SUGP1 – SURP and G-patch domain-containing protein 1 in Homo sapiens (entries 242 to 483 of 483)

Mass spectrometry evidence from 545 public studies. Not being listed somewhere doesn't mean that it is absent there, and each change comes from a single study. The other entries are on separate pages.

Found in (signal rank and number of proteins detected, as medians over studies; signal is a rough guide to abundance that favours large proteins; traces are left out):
HLE-B3 cells [#2900 of 4600 (1 study)]
SW480 and SW620 cells [#2600 of 3700 (1 study)]
bone marrow plasma cells [#3300 of 5900 (1 study)]
NBL-S cells [#2700 of 3900 (1 study)]
lung microvascular endothelial cells [#2900 of 4600 (1 study)]
KG-1 cells [#3300 of 6000 (1 study)]
memory T cells [#3200 of 5500 (1 study)]
peripheral blood mononuclear cells [#3300 of 6100 (4 studies, 2600 to 4500)]
LPS141 cells [#3500 of 6600 (1 study)]
MM6 cells [#3300 of 5900 (1 study)]
TT cells [#3800 of 8100 (1 study)]
liver [#3700 of 7500 (2 studies, 2900 to 4500)]
HK-2 cells (Homo sapiens with Severe acute respiratory syndrome coronavirus 2) [#2800 of 4300 (1 study)]
VL-17A cells [#3400 of 6100 (1 study)]
iPSC-derived neurons [#3700 of 7500 (4 studies, 2600 to 4800)]
BT-474 cells [#3200 of 5600 (3 studies, 1900 to 4100)]
DLD-1 cells [#4200 of 9300 (2 studies, 4100 to 4300)]
HCCLM3 cells [#3300 of 5800 (1 study)]
choroid plexus organoids [#3400 of 6300 (1 study)]
HEL92.1.7 cells [#3300 of 5800 (1 study)]
NCI-H660 cells [#4200 of 9500 (1 study)]
PLB-985 cells [#3400 of 5900 (1 study)]
SKOV3-IP1 cells [#3500 of 6300 (1 study)]
HFFF-TERT fibroblasts (Homo sapiens with human cytomegalovirus) [#3300 of 5800 (1 study)]
Panc 10.05 cells [#3200 of 5500 (1 study)]
breast tumor [#3000 of 4700 (2 studies, 2800 to 3200)]
LS1034 cells [#3900 of 7900 (1 study)]
T47D cells [#3300 of 5600 (3 studies, 2100 to 4400)]
NCI-H2030 cells [#3500 of 6200 (1 study)]
OVSAHO cells [#3100 of 5000 (1 study)]
cancer-associated fibroblasts [#3600 of 6700 (2 studies, 2300 to 4900)]
lung tumor [#3700 of 6800 (2 studies, 3300 to 4000)]
iPSC-derived midbrain progenitor cells [#3600 of 6700 (1 study)]
HepG2 cells [#3900 of 7700 (13 studies, middle half 2900 to 4000)]
KMS-34 cells [#3000 of 4700 (1 study)]
JeKo-1 cells [#3300 of 5500 (1 study)]
MEG-01 cells [#3900 of 7400 (1 study)]
SET-2 cells [#3500 of 5900 (1 study)]
lung adenocarcinoma cells [#3800 of 7100 (2 studies, 2000 to 5600)]
WM239A cells [#3800 of 7200 (1 study)]
H1299 cells [#4000 of 7500 (2 studies, 3400 to 4500)]
AC16 cells [#3700 of 6500 (2 studies, 3200 to 4100)]
iPSC-derived astrocytes [#3400 of 5200 (1 study)]
CD4+ CAR-T cells [#3300 of 5100 (1 study)]
valve interstitial cells [#4000 of 7600 (1 study)]
SKM-1 cells [#3600 of 6000 (1 study)]
GAMG cells [#4000 of 7400 (1 study)]
MelJuSo cells [#3800 of 6700 (1 study)]
pericytes [#3800 of 6500 (1 study)]
ML-2 cells [#3600 of 5800 (1 study)]
OECM-1 cells [#3800 of 6700 (1 study)]
naive T cells [#3400 of 5400 (1 study)]
dermal microvascular endothelial cells [#3900 of 6700 (2 studies, 3200 to 4500)]
liver sinusoidal endothelial cells [#3900 of 6800 (1 study)]
Hep3B2.1-7 cells [#3800 of 6600 (1 study)]
A-498 cells [#4100 of 7400 (1 study)]
NIH:OVCAR-3 cells [#3300 of 4900 (1 study)]
head and neck squamous cell carcinoma tumor [#4500 of 9200 (1 study)]
ES-2 cells [#3300 of 4800 (1 study)]
UM-UC-3 cells [#3400 of 5200 (1 study)]
astrocytes (Homo sapiens with Human immunodeficiency virus 1 with Severe acute respiratory syndrome coronavirus 2) [#3500 of 5600 (1 study)]
MCF10A cells [#4100 of 7300 (4 studies, 3000 to 5200)]
HMy2.C1R cells [#4200 of 7700 (1 study)]
HUVEC [#4100 of 7500 (4 studies, 3700 to 4900)]
iPSC-derived cardiomyocytes [#3800 of 6200 (3 studies, 3300 to 4300)]
Ramos cells [#3900 of 6600 (3 studies, 2900 to 3900)]
IGROV1 cells [#3500 of 5200 (1 study)]
H441 cells [#4200 of 7700 (2 studies, 4200 to 4300)]
melanoma cells [#4200 of 7400 (1 study)]
lentoid bodies [#4500 of 8700 (1 study)]
bladder cancer cell lines [#3400 of 4900 (1 study)]
ME-1 cells [#3700 of 5800 (1 study)]
LNCaP cells [#3900 of 6600 (3 studies, 3800 to 4600)]
AML blasts [#3700 of 5800 (2 studies, 3300 to 4200)]
QBI-293 cells [#4100 of 7000 (1 study)]
prostate cancer cells [#4500 of 8400 (2 studies, 4200 to 4800)]
granulosa cells [#3700 of 5700 (1 study)]
astrocytes (Homo sapiens with Severe acute respiratory syndrome coronavirus 2) [#3700 of 5600 (1 study)]
pluripotent stem cells [#3700 of 5600 (1 study)]
tumor pericytes [#3700 of 5600 (1 study)]
cortical organoids [#3900 of 6100 (1 study)]
DKFZ-BT40 cells [#3800 of 5600 (1 study)]
stem cell-derived cerebral organoids [#3700 of 5600 (1 study)]
skin tumor [#4000 of 6500 (1 study)]
iPSC-derived astrocytes (Homo sapiens with JC polyomavirus) [#4400 of 7600 (1 study)]
colon organoids [#4400 of 7500 (1 study)]
breast [#3900 of 5900 (1 study)]
astrocytes [#3900 of 5600 (1 study)]
cholangiocytes [#4500 of 7500 (1 study)]
skin fibroblasts [#4200 of 6400 (2 studies, 2200 to 6100)]
aortic endothelial cells [#4800 of 8600 (1 study)]
iPSC-derived myoblasts [#4000 of 5700 (1 study)]
bone marrow mesenchymal stromal cells [#4000 of 5800 (1 study)]
LS174T cells [#4100 of 6000 (1 study)]
Ewing sarcoma cells [#4500 of 7300 (1 study)]
pancreas [#4200 of 6200 (1 study)]
brain endothelial cells [#5000 of 8500 (1 study)]
ovarian tumor [#4900 of 8100 (2 studies, 4100 to 5600)]
iPSC-derived macrophages [#5200 of 9100 (1 study)]
VCaP cells [#4600 of 7100 (1 study)]
SNU-423 cells [#4400 of 6600 (1 study)]
pancreatic tumor [#5000 of 8200 (2 studies, 4700 to 5300)]
kidney endothelial cells [#5100 of 8500 (1 study)]
lung endothelial cells [#5100 of 8500 (1 study)]
iPSC-derived endothelial cells [#4600 of 6700 (1 study)]
umbilical vein endothelial cells [#4500 of 6500 (1 study)]
organotypic epidermis [#4600 of 6700 (1 study)]
lung [#5600 of 9800 (2 studies, 4700 to 6600)]
endothelial colony forming cells [#5200 of 8300 (1 study)]
metastatic pancreatic ductal adenocarcinoma tumor [#4800 of 7000 (1 study)]
liver endothelial cells [#5300 of 8400 (1 study)]
cardiac endothelial cells [#5300 of 8400 (1 study)]
prostate cancer organoids [#4900 of 7100 (1 study)]
blood outgrowth endothelial cells [#5300 of 8300 (1 study)]
pancreatic neuroendocrine neoplasm [#4900 of 7000 (1 study)]
colorectal tumor [#5900 of 10000 (1 study)]
prefrontal cortex [#6000 of 8500 (1 study)]

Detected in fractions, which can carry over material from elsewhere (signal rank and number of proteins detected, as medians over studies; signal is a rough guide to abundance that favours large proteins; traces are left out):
Huh7 cells, nucleus [#790 of 4200 (1 study)]
HEK293T cells, SEC61b-positive ER membrane vesicles [#500 of 1700 (1 study)]
HEK293 cells, nucleoplasm [#950 of 4000 (1 study)]
RPE1 cells, chromatin [#1100 of 4600 (1 study)]
HEK293 cells, chromatin [#1200 of 4500 (1 study)]
HEK293T cells, microsomes [#1400 of 5600 (1 study)]
HEK293F cells, nucleus [#1500 of 5100 (1 study)]

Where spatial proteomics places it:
nucleus [U2OS cells, NCI-H1568 cells, NCI-H1975 cells, NCI-H2009 cells, NCI-H727 cells, Flp-In 293 cells, HEK293 cells, iNeurons]
nucleosol [HCC827 cells, MCF7 cells, NCI-H322 cells]

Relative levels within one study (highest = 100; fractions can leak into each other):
KG-1a cells 100, RS4;11 cells 87, OCI-AML5 cells 86, SD-1 cells 86, down to HL-60 cells 30
Huh7 cells 100, PH5CH hepatocytes 84, PLC/PRF/5 cells 84, Hep3B cells 78, down to SNU-182 cells 47
MIA PaCa-2 cells 100, PANC-1 cells 74, SW1990 cells 55, AsPC-1 cells 40, down to Panc 10.05 cells 29
Huh7 cells 100, PH5CH-LTm cells 93, PH5CM-LTb1 cells 89, PH5CH cells 84, down to SNU-182 cells 47
fractions of neural stem cells: nucleus 100, whole 36, cytosol 19

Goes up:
primary human brain astrocytes cultured from healthy cortical tissue | HIV-1 and SARS-CoV-2 co-infection vs mock | 1.3x (n=3)
human FreeStyle 293-F (HEK293) suspension cells | AAV5 triple transfection (72 h) vs mock transfection | 1.6x (n=3)
human HFF-1 foreskin fibroblasts | HCMV infection (72 h) vs mock, in wild-type cells | 1.5x (n=4)
human induced pluripotent stem cells 201B7 vs human dermal fibroblasts HDF1388 in culture | iPSC 201B7 vs parental dermal fibroblasts | 1.8x (n=3)
human induced pluripotent stem cells differentiated into keratinocytes in culture | passage 0 vs day 17 of differentiation | 1.6x (n=5)
human K029A melanoma cells | chronic BRAF-inhibitor resistant vs parental, both DMSO-treated | 1.4x (n=3)

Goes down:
human A549 cells | PR8 wild-type influenza A virus infection vs mock | quantified only in mock (n=6)
10-week cortical organoids differentiated from human induced pluripotent stem cells vs human induced pluripotent stem cells (UCLiOO017-A-1 line) | cortical organoids (IDMA medium) vs undifferentiated iPSCs | 5.4x (n=3)
human HCC827 lung adenocarcinoma cells | gefitinib-resistant HCC827/GR vs parental HCC827 | 2.1x (n=3)
human HCT-116 colon cancer cells | CB039 (24 h) vs DMSO | 1.6x (n=4)
human HCT116 cells | indisulam (24 h) vs DMSO | 1.8x (n=6)
FBXO31-knockout human HEK293T cells carrying Shield-1-inducible DD-FLAG-FBXO31 | FBXO31 D334N vs wild-type FBXO31, both induced with Shield-1 for 12 h | 1.4x (n=3)
CD34-positive hematopoietic stem cells from mobilized peripheral blood of healthy donors, expanded in vitro | 14 days on 2D polystyrene vs day 0 | 1.6x (n=4)
CD34-positive hematopoietic stem cells from mobilized peripheral blood of healthy donors, expanded in vitro | 14 days on 3D PDMS scaffolds vs day 0 | 1.7x (n=4)
human HT-1080 cells | PSTK knockout vs wild type, both treated with BSO | 3.2x (n=5)
NP-40-insoluble fraction of human IMR90 lung fibroblasts | replicative senescent vs proliferative, both ATP-supplemented | 1.5x (n=4)
proliferative early-passage human IMR90 lung fibroblasts | Inflachromene (5 days) vs untreated | 1.5x (n=3)
induced hepatocytes differentiated from human iPSCs in culture vs human induced pluripotent stem cells | induced hepatocytes vs iPSCs, both control | 2.9x (n=5)
human hiPSC-derived Ngn2-induced neurons vs human hiPSCs | Ngn2-induced neurons (18 days) vs hiPSCs | 2.2x (n=2)
H9 human embryonic stem cells differentiating into induced neurons by NGN2 induction | day 8 vs day 0 of neuronal differentiation | 1.4x (n=2)
human iPSC-derived cells carrying doxycycline-inducible NGN2, cultured feeder-free | day 7 of neuronal induction vs undifferentiated iPSCs | 1.8x (n=3)
human iPSC-derived cells carrying doxycycline-inducible NGN2, cultured feeder-free | day 14 of neuronal induction vs undifferentiated iPSCs | 1.8x (n=3)
human iPSC-derived cardiomyocytes | day 60 vs day 5 of maturation, cTnC D65A mutant | 2.8x (n=3)
human induced pluripotent stem cells differentiated into keratinocytes in culture | day 17 of differentiation vs day 0 | 2.1x (n=5)
human KOLF2.1J iPSCs differentiated into neurons in culture | day 7 of neuronal differentiation vs undifferentiated iPSCs | 1.9x (n=5)
human KOLF2.1J iPSCs differentiated into neurons in culture | day 10 of neuronal differentiation vs undifferentiated iPSCs | 1.6x (n=5)
human KOLF2.1J iPSCs differentiated into neurons in culture | day 14 of neuronal differentiation vs undifferentiated iPSCs | 1.9x (n=5)
human KOLF2.1J iPSCs differentiated into neurons in culture | day 21 of neuronal differentiation vs undifferentiated iPSCs | 2.5x (n=5)
human KOLF2.1J iPSCs differentiated into neurons in culture | day 28 of neuronal differentiation vs undifferentiated iPSCs | 3.5x (n=5)
human iPSC-derived (KOLF2.1J) neurons differentiated for 21 days | H1N1 (MOI 5, 5 days) vs mock infection | 1.7x (n=3)
human iPSC-derived (KOLF2.1J) neurons differentiated for 21 days | HSV-1 (MOI 1, 5 days) vs mock infection | 1.5x (n=3)
human Ff-I01 iPSCs differentiated into hepatocyte-like cells in 2D culture | day 11 of differentiation vs day 0 iPSCs | 1.6x (n=3)
human Ff-I01 iPSCs differentiated into hepatocyte-like cells in 2D culture | day 13 of differentiation vs day 0 iPSCs | 1.9x (n=3)
human Ff-I01 iPSCs differentiated into hepatocyte-like cells in 2D culture | day 21 of differentiation vs day 0 iPSCs | 2.3x (n=3)
NP-40-soluble proteins of human K562 cells | heat shock (0 h recovery) vs mock shock | 1.4x (n=3)
human MCF7 breast cancer cells | long-term estrogen-deprived (LTED) vs parental, both serum-starved and unstimulated | 1.6x (n=3)
human MCF7 breast cancer cells | long-term estrogen-deprived (LTED) cells in their own estrogen-free medium vs parental cells in normal medium | 1.5x (n=3)
human MCF7 breast cancer cells | long-term estrogen deprivation vs parental regular medium | 1.6x (n=3)
human MDA-MB-231 breast cancer cells | palbociclib (7 days) vs DMSO, in serum-containing medium | 1.7x (n=2)
human MDA-MB-231 breast cancer cells | palbociclib (7 days) vs DMSO, serum-free medium for the last 24 h | 1.6x (n=3)
human MOLM-14 acute myeloid leukemia cells | 100 nM crenolanib vs DMSO control | 1.4x (n=3)
human OV231 ovarian cancer cells | wheldone (1 µM, 24 h) vs DMSO | 1.6x (n=3)
human high-grade serous ovarian cancer cells | BCL2 inhibitor (72 h) vs DMSO | 1.9x (n=3)
human ReNcell neural stem cells differentiated into neurons | day 8 vs day 0 of neuronal induction, 2D culture | 1.5x (n=2)
human ReNcell neural stem cells differentiated into neurons | day 18 vs day 0 of neuronal induction, 2D culture | 1.6x (n=2)
human ReNcell neural stem cells differentiated into neurons | day 3 vs day 0 of neuronal induction, 3D culture | 1.3x (n=2)
human ReNcell neural stem cells differentiated into neurons | day 8 vs day 0 of neuronal induction, 3D culture | 1.8x (n=2)
human ReNcell neural stem cells differentiated into neurons | day 18 vs day 0 of neuronal induction, 3D culture | 2.3x (n=2)
human RPE1 cells arrested in G1 with palbociclib | enlarged cells vs contact-inhibited cells, both in palbociclib for 6 days | 1.3x (n=3)
human SH-SY5Y neuroblastoma cells | FT671 vs DMSO, undifferentiated | 1.6x (n=3)
human SH-SY5Y neuroblastoma cells | differentiation for 10 days vs undifferentiated, wild type | 1.6x (n=3)
human THP-1 cells | Semliki Forest virus infection vs mock | 1.9x (n=4)
PMA-differentiated human THP-1 macrophages vs human THP-1 cells | PMA-differentiated M0 macrophages vs undifferentiated THP-1 monocytes | 1.5x (n=3)
human WI-38 fibroblast cells | aging vs control | 2x

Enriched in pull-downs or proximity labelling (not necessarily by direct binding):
streptavidin pull-downs of biotinylated proteins from human A549 cells expressing BRD9-TurboID vs streptavidin pull-downs of biotinylated proteins from human A549 cells expressing mCherry-TurboID | BRD9-TurboID vs mCherry-TurboID control | 4.1x (n=3)
streptavidin pull-downs of biotinylated proteins from human AD-293 cells transiently expressing BirA* fusions, grown with biotin | BirA*-TLK2 pull-down vs BirA* alone | 3.2x (n=9)
immunoprecipitates from cultured human cells carrying a control Renilla sgRNA | DHX15 pull-down vs control IgG | 16x (n=3)
BioID streptavidin pull-downs of BirA*-GR from human Flp-In T-REx 293 cells vs streptavidin pull-downs of BirA* control from human Flp-In T-REx 293 cells | BirA*-GR pull-down vs BirA* alone, both with dexamethasone | 3.8x (n=2)
streptavidin pull-downs of biotinylated proteins from human HEK293 Flp-In T-REx cells expressing FLAG-TurboID constructs | full-length RNPS1-TurboID vs NLS-TurboID control | quantified only in RNPS1 full-length (n=4)
streptavidin pull-downs from human HEK293 cells | EHMT2-BirA*Flag pull-down vs BirA*Flag alone | 14x (n=3)
streptavidin pull-downs from human HEK293 cells | BirA*Flag-tLT330 pull-down vs BirA*Flag alone | 5.7x (n=3)
streptavidin pull-downs from human HEK293 cells | tLT330-BirA*Flag pull-down vs BirA*Flag alone | 6.4x (n=3)
streptavidin pull-downs from human HEK-293 cells expressing AP-ubiquitin and BirA constructs | BirA-RAD18 vs BirA control, both UV-exposed with biotin | 2x (n=3)
streptavidin pull-downs from human HEK 293-FT cells | BirA-PABPN1 pull-down vs mock, both with non-targeting siRNA | quantified only in PABPN1 siNT (n=2)
streptavidin pull-downs of biotinylated proteins from human HEK293T cells | N-terminal BirA-PAX3-FOXO1 proximity labelling vs BirA alone | 2.7x (n=4)
streptavidin pull-downs of biotinylated proteins from human HEK293T cells | C-terminal BirA-PAX3-FOXO1 proximity labelling vs BirA alone | 2.8x (n=4)
streptavidin pull-downs from human HEK293T (Flp-In T-REx 293) cells with tetracycline-induced expression of the biotin ligase BirA*, grown with biotin | PSMA4-BirA* pull-down vs BirA* alone | 3.6x (n=4)
streptavidin pull-downs of biotinylated proteins from human HEK293T cells expressing BioID-Myc constructs | BioID-Myc-EYA4 pull-down vs BioID-Myc alone | 2.7x (n=4)
streptavidin pull-downs from human 293T cells expressing TurboID | TurboID-FOXN4 pull-down vs TurboID alone | quantified only in FOXN4 bait (n=3)
streptavidin pull-downs of biotinylated proteins from live human HEK293T cells expressing APEX2 constructs | APEX2-lamin A fusion vs free APEX2 | 3.4x (n=4)
immunoprecipitates from human JJN3 myeloma cells | anti-DCAF1 pull-down vs IgG pull-down, VPR08 (300)-treated cells | 3.2x (n=3)
streptavidin pull-downs of biotinylated proteins from human MRC-5/hTERT lung fibroblasts expressing TurboID fusions | IRF9-TurboID vs TurboID-GFP, both with IFN-α2 for 120 min | quantified only in IRF9 120 min (n=3)
BioID proximity-labelled proteins from human T-REx HEK293 cells | NS5 BioID vs negative control | 3.7x (n=4)
streptavidin pull-downs from human U2OS cell lines stably expressing TurboID constructs | TurboID-PML wild type vs TurboID alone | quantified only in PML WT (n=3)
streptavidin pull-downs from human U2OS cells expressing myc-BirA* constructs | myc-BirA*-TLE1 proximity labelling vs myc-BirA* alone | 2x (n=2)
streptavidin pull-downs from human U2OS cells expressing myc-BirA* constructs | myc-BirA*-TLE3 proximity labelling vs myc-BirA* alone | 2.4x (n=2)
streptavidin pull-downs from human U2OS Flp-In T-REx cells expressing TurboID fusions, induced with tetracycline for 24 h | TurboID-TAp53β pull-down vs TurboID alone | 3.2x (n=3)
streptavidin pull-downs from human U2OS Flp-In T-REx cells expressing TurboID fusions, induced with tetracycline for 24 h | TurboID-TAp53γ pull-down vs TurboID alone | 2.2x (n=3)
streptavidin pull-downs from human U2OS Flp-In T-REx cells expressing TurboID fusions, induced with tetracycline for 24 h | TurboID-Δ133p53α pull-down vs TurboID alone | 3.6x (n=3)
streptavidin pull-downs from human U2OS Flp-In T-REx cells expressing TurboID fusions, induced with tetracycline for 24 h | TurboID-Δ133p53β pull-down vs TurboID alone | 3.5x (n=3)
streptavidin pull-downs from human U2OS Flp-In T-REx cells expressing TurboID fusions, induced with tetracycline for 24 h | TurboID-Δ40p53α pull-down vs TurboID alone | 4.8x (n=3)

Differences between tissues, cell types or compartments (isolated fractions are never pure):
Homo sapiens CD4+ T cells | nucleus vs cytosol, resting cells | 1.9x higher (n=3)
Homo sapiens | fibroblasts vs iPSCs | 1.4x lower (n=3)
Homo sapiens | foreskin fibroblasts vs H9 embryonic stem cells | 1.5x lower (n=3)
Homo sapiens | foreskin fibroblasts vs HS980 embryonic stem cells | 1.6x lower (n=3)
Homo sapiens foreskin fibroblasts | nuclear vs cytoplasmic fraction, mock-infected | 1.6x higher (n=3)
Homo sapiens HEK293F cells | nuclear fraction vs cytoplasmic fraction | 6.6x higher (n=4)
Homo sapiens iPSC-derived cortical neurons | neurites vs somata, wild-type ZNF804A | 3x lower (n=5)
sorted cells of the IDH1-mutant astrocytoma-derived line LGG275 after growth factor withdrawal | CD44-negative GLAST-negative oligodendrocyte-like cells vs CD44-positive GLAST-positive astrocyte-like cells | 1.6x higher (n=3)
human neural stem cells | nucleus vs whole cell input | 2.7x higher (n=4)
human neural stem cells | nucleus vs cytosol | 4.7x higher (n=4)

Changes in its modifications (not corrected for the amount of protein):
K123 acetylation (Q8IWZ8): human HAP1 cells | MS-275 (3 µM, 24 h) vs untreated | 1.4x lower (n=3)
S338 phosphorylation (Q8IWZ8): human cardiac myocytes (HCM) in culture | 10% serum (10 min) vs untreated | 3x lower (n=4)
S409 phosphorylation (Q8IWZ8): human cardiac myocytes (HCM) in culture | 10% serum (10 min) vs untreated | 3.3x higher (n=4)
S409 phosphorylation (Q8IWZ8): human DLD-1 cells | 10% serum (10 min) vs untreated | 1.8x higher (n=4)
S409 phosphorylation (Q8IWZ8): FACS-sorted erythroid cells from in vitro differentiation of human CD34+ hematopoietic stem and progenitor cells | orthochromatic stage vs polychromatophilic stage | 1.9x higher (n=4)
S409 phosphorylation (Q8IWZ8): human HCT116 cells | Salmonella infection for 2 h vs 30 min | 1.7x lower (n=3)
S409 phosphorylation (Q8IWZ8): human retinal pigment epithelial cells | USP7 inhibitor (2 h) vs untreated | 1.5x higher (n=3)
S409 phosphorylation (Q8IWZ8): human retinal pigment epithelial cells | USP7 inhibitor (4 h) vs untreated | 1.7x higher (n=2)
S409 phosphorylation (Q8IWZ8): human retinal pigment epithelial cells | okadaic acid vs untreated | 3x higher (n=3)
S409 phosphorylation (Q8IWZ8): human RPE1 epithelial cells | DYRK1B-SFB overexpression (doxycycline, 36 h) vs DYRK1B control line | 1.7x higher (n=2)
S411 phosphorylation (Q8IWZ8): human cardiac myocytes (HCM) in culture | 10% serum (10 min) vs untreated | 3.3x higher (n=4)
S411 phosphorylation (Q8IWZ8): human DLD-1 cells | 10% serum (10 min) vs untreated | 2.3x higher (n=4)
S411 phosphorylation (Q8IWZ8): human retinal pigment epithelial cells | USP7 inhibitor (2 h) vs untreated | 1.4x higher (n=3)
S411 phosphorylation (Q8IWZ8): human retinal pigment epithelial cells | USP7 inhibitor (4 h) vs untreated | 1.5x higher (n=2)
S411 phosphorylation (Q8IWZ8): human retinal pigment epithelial cells | okadaic acid vs untreated | 2.7x higher (n=3)
S411 phosphorylation (Q8IWZ8): human RPE1 epithelial cells | DYRK1B-SFB overexpression (doxycycline, 36 h) vs DYRK1B control line | 2.2x higher (n=2)
S485 phosphorylation (Q8IWZ8): human OVCAR5 ovarian cancer cells | cisplatin for 24 h vs untreated, V5 control cells | 2.2x lower (n=4)
T132 phosphorylation (Q8IWZ8): human BL-2 Burkitt lymphoma cells | 30 min anti-IgM stimulation vs unstimulated, both with DMSO solvent | 2x lower (n=2)
T132 phosphorylation (Q8IWZ8): human ML-1 cells | 10% serum (10 min) vs untreated | 10x higher (n=4)
Y172 phosphorylation (Q8IWZ8): human SW620 colorectal carcinoma cells | regorafenib, selumetinib, vemurafenib and GDC-0994 combination vs vehicle | 2.1x higher (n=2)